**APZ42_014451 (Glutathione S-transferase), Daphnia magna [A0A162PVS9]**

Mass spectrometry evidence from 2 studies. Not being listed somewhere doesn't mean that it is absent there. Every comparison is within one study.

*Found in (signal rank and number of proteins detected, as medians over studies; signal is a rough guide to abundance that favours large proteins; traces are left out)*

whole organism | no. 130 of 2300 (1 study)
whole body | no. 380 of 4400 (1 study)
gut | no. 1700 of 5000 (1 study)